Homo sapiens SLC38A9 (Neutral amino acid transporter 9)

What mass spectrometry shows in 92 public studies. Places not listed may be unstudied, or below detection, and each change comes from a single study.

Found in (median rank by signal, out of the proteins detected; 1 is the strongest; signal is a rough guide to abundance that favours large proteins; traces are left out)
hepatocyte-like cells — rank 1600 of 3300 (1 study)
OV231 cells — rank 2500 of 7200 (1 study)
OVCAR-3 cells — rank 3200 of 7300 (1 study)
BeWo b30 cells — rank 2600 of 4000 (1 study)
valve interstitial cells — rank 3600 of 7600 (1 study)
induced hepatocytes — rank 3400 of 5900 (1 study)
Caco-2 cells — rank 3900 of 7400 (1 study)
T-REx-293 cells — rank 4300 of 8900 (1 study)
renal proximal tubular epithelial cells — rank 3700 of 6400 (1 study)
MAST109 cells — rank 4400 of 8700 (1 study)
renal proximal tubular epithelial cells (Homo sapiens with BK polyomavirus) — rank 3800 of 6400 (1 study)
Mast97 cells — rank 4400 of 8700 (1 study)
Caco-2 cells (Homo sapiens with Severe acute respiratory syndrome coronavirus 2) — rank 4100 of 7400 (1 study)
iPSC-derived macrophages — rank 4600 of 9100 (1 study)
HEK293T cells — rank 4400 of 8000 (4 studies, 3100 to 6100)
induced pluripotent stem cells — rank 4400 of 7700 (6 studies, 2500 to 5600)
Calu-3 cells — rank 4300 of 7400 (1 study)
Ewing sarcoma cells — rank 4300 of 7300 (1 study)
A673 cells — rank 4000 of 6300 (1 study)
KCNR cells — rank 4700 of 8700 (1 study)
CD4+ T cells — rank 4500 of 7700 (1 study)
iPSC-derived microglia — rank 4100 of 6500 (1 study)
HEK293 cells — rank 4600 of 8100 (9 studies, middle half 4000 to 5700)
placenta barrier model — rank 4300 of 7000 (1 study)
A549-ACE2 cells (Homo sapiens with Severe acute respiratory syndrome coronavirus 2) — rank 3900 of 5700 (1 study)
LS174T cells — rank 4000 of 6000 (1 study)
PEO1 cells — rank 4200 of 6300 (1 study)
Calu-3 cells (Homo sapiens with Severe acute respiratory syndrome coronavirus 2) — rank 4500 of 7400 (1 study)
retinal pigment epithelium — rank 4500 of 7100 (1 study)
iPSC-derived cardiomyocytes — rank 5600 of 11000 (1 study)
fibroblasts — rank 4700 of 7600 (1 study)
iPSC-derived cardiac cells — rank 4500 of 6800 (1 study)
N/TERT-1 keratinocytes — rank 4600 of 6900 (1 study)
induced neurons — rank 4800 of 7600 (1 study)
embryoid bodies — rank 4700 of 7200 (1 study)
SW480 cells — rank 5200 of 8500 (1 study)
A549 cells — rank 4900 of 7400 (3 studies, 4500 to 5100)
PSN1 cells — rank 5400 of 8900 (1 study)
foreskin fibroblasts — rank 5000 of 7200 (1 study)
HAP1 cells — rank 5400 of 8300 (2 studies, 4900 to 5900)
OCI-Ly1 cells — rank 5300 of 7900 (1 study)
lentoid bodies — rank 5700 of 8700 (1 study)
NALM-6 cells — rank 5600 of 8100 (1 study)
HCT116 cells — rank 6400 of 11000 (1 study)
1321N1 cells — rank 6600 of 11000 (1 study)
blood outgrowth endothelial cells — rank 5800 of 8300 (1 study)
MDA-MB-468 cells — rank 6700 of 11000 (1 study)
embryonic stem cells — rank 6400 of 9200 (2 studies, 6200 to 6500)
Huh7 cells — rank 6600 of 9800 (3 studies, 4300 to 7200)

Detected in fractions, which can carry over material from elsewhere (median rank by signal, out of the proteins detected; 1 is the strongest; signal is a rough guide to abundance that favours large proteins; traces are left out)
NB-EBC1 cells, plasma membrane — rank 550 of 5000 (1 study)
HEK293T cells, lysosomes — rank 560 of 2700 (1 study)
NBL-S cells, plasma membrane — rank 910 of 4800 (1 study)
NGP cells, plasma membrane — rank 980 of 5500 (1 study)
SH-SY5Y cells, plasma membrane — rank 1100 of 4600 (1 study)
K562 cells, lysosomes — rank 970 of 3700 (1 study)
NLF cells, plasma membrane — rank 1100 of 4300 (1 study)
IMR-5 cells, plasma membrane — rank 1200 of 4500 (1 study)
rhabdomyosarcoma cells, membranes — rank 1200 of 4500 (1 study)
SK-N-BE(2)-C cells, plasma membrane — rank 1400 of 4900 (1 study)

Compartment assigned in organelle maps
lysosome — Flp-In 293 cells, HEK293 cells, iNeurons
Golgi apparatus, including endosome and lysosome — MCF7 cells, NCI-H322 cells, U251 cells

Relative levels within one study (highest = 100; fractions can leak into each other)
thyroid cancer cells 100, central nervous system cancer cell lines 46, esophagus cancer cell lines 42, upper aerodigestive tract cancer cell lines 36, down to prostate cancer cell lines 24
BT-549 cells 100, HCC1187 cells 68, MCF7 cells 68, LCC2 cells 65, down to HCC1954 cells 50
TALL-104 cells 100, COG-LL-355h cells 73, COG-LL-402h cells 60, TMD5 cells 55, down to 697 cells 28

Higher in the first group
human A375 melanoma cells; riboflavin-deficient vs 1 µM riboflavin medium, 144 h: 1.6× (n=5)
human acute myeloid leukaemia cells; TGS1 knockdown vs control shRNA: quantified only in TGS1 knockdown (n=3)
human ASC/TERT1 adipose-derived mesenchymal stem cells carrying an empty vector; osteogenic induction for 14 days vs growth medium (day 0), mock control cells: 2.8× (n=3)
cultured human cells; FBL knockdown vs scrambled control, 48 h: 1.5× (n=3)
embryoid bodies differentiated from human HS980 embryonic stem cells vs human HS980 embryonic stem cells; embryoid body differentiation vs undifferentiated stem cells: 1.6× (n=3)
human HCC827 lung adenocarcinoma cells; gefitinib-resistant HCC827/GR vs parental HCC827: 1.8× (n=3)
human HEK293T cells; chronic heat stress 39 °C for 1 day vs 37 °C, wild type: 1.6× (n=3)
extracellular vesicles from human HEK-293T cells; TSPAN3 overexpression vs CD63 overexpression: 1.7× (n=3)
human HEK293T cells; MG132 vs DMSO in cysteine-free medium: 1.7× (n=4)
human HMC3 microglial cells; Torin2 (24 h) vs DMSO: 1.7× (n=3)
human induced pluripotent stem cells 201B7 vs human dermal fibroblasts HDF1388 in culture; iPSC 201B7 vs parental dermal fibroblasts: 1.5× (n=3)
human induced pluripotent stem cells differentiated into keratinocytes in culture; day 17 of differentiation vs day 0: 2.1× (n=5)
human Ff-I01 iPSCs differentiated into hepatocyte-like cells in 2D culture; day 7 of differentiation vs day 0 iPSCs: 2× (n=3)
human Ff-I01 iPSCs differentiated into hepatocyte-like cells in 2D culture; day 9 of differentiation vs day 0 iPSCs: 2.3× (n=3)
human Ff-I01 iPSCs differentiated into hepatocyte-like cells in 2D culture; day 11 of differentiation vs day 0 iPSCs: 2× (n=3)
human Ff-I01 iPSCs differentiated into hepatocyte-like cells in 2D culture; day 13 of differentiation vs day 0 iPSCs: 2.3× (n=3); this study has 2 more such comparisons
human LUHMES cells differentiated towards neurons in culture; day 15 of differentiation vs day 0, wild type: 3.8× (n=3)
human MDA-MB-231 triple-negative breast cancer cells; TR-57 (150 nM, 48 h) vs DMSO vehicle: 3.4× (n=11)
human ReNcell neural stem cells differentiated into neurons; day 3 vs day 0 of neuronal induction, 2D culture: 1.4× (n=2)
human SH-SY5Y neuroblastoma cells; differentiation for 10 days vs undifferentiated, wild type: 2× (n=3)
PMA-differentiated human THP-1 macrophages vs human THP-1 cells; PMA-differentiated M0 macrophages vs undifferentiated THP-1 monocytes: 1.8× (n=3)

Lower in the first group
mitoplasts from human HEK293 cells; ATPAF1, ATPAF2 and FMC1 triple knockout vs wild type: 1.6× (n=2)
extracellular vesicles from human HEK-293T cells; TSPAN2 overexpression vs CD63 overexpression: quantified only in CD63 (n=3)
lysosomes purified from human HEK293T cells; LYSET knockout vs wild type: 1.9× (n=3)
induced hepatocytes differentiated from human iPSCs in culture vs human induced pluripotent stem cells; induced hepatocytes vs iPSCs, both control: 1.5× (n=5)
human hiPSC-derived Ngn2-induced neurons vs human hiPSCs; Ngn2-induced neurons (18 days) vs hiPSCs: 3.3× (n=2)
lysosomes isolated by Lyso-IP from human K562 CRISPRi cells (total lysosomal extract); ATP6V1E1 knockdown vs non-targeting control: 2× (n=3)
human NCI-H1944 lung adenocarcinoma cells; IFN-γ (24 h) vs no IFN-γ, both with negative control siRNA: 1.3× (n=3)
human PaTu-8988T pancreatic cancer cells; 5 uM brequinar (24 h) vs DMSO: 1.6× (n=3)
human PSN1 pancreatic cancer cells; JNJ-64619178 plus indisulam (96 h) vs DMSO: 2.2× (n=8)
human induced pluripotent stem cell-derived retinal pigment epithelium monolayers; 48 h after enzymatic dissociation vs undissociated monolayer: 1.5× (n=3)
in vitro differentiated human SGBS adipocytes; rosiglitazone vs DMSO (8 days): 1.6× (n=3)
human SH-SY5Y neuroblastoma cells; 3% FBS vs 10% FBS, both with retinoic acid for 6 days: quantified only in high RA d6 (n=3)
human SK-N-BE2 neuroblastoma cells expressing Cas9; MPP8 knockout vs non-targeting control: quantified only in NTC control (n=3)

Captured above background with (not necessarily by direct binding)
streptavidin pull-downs of biotinylated proteins from human Flp-In T-REx 293 cells expressing TurboID fusions; TurboID-TMEM192 vs cytosolic TurboID-NES, both after starvation and replenishment: quantified only in TMEM192 replenished (n=3)
lysosome immunoprecipitations from human 293T cells expressing tagged TMEM192; TMEM192-3xHA vs TMEM192-2xFLAG IP, in parental cells: quantified only in PAR HA LysoIP (n=4)
lysosome immunoprecipitations from human 293T cells expressing tagged TMEM192; TMEM192-3xHA vs TMEM192-2xFLAG IP, in TECPR2 mutant cells: quantified only in MUT HA LysoIP (n=4)
streptavidin pull-downs of APEX2-biotinylated proteins from human HEK293T cells; lysosomal APEX2 (LAMP1) vs cytosolic APEX2 (NES): 3.7× (n=3)
streptavidin pull-downs of APEX2-biotinylated proteins from human HEK293T cells; late endosome/lysosome APEX2 (LAMTOR1) vs cytosolic APEX2 (NES): 2× (n=3)
anti-galectin-9 immunoprecipitates from human monocyte-derived dendritic cells vs anti-IgG isotype control immunoprecipitates from human monocyte-derived dendritic cells; galectin-9 IP vs isotype IgG IP: quantified only in Gal9 IP (n=3)

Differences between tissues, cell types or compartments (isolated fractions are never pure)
Homo sapiens A549 cells; late vs early endosomes, infected without amphotericin B: 5.3× higher (n=3)
extracellular vesicles from human MDA-MB-231 breast cancer cells; MoVes vs small EVs: 3.5× lower (n=3)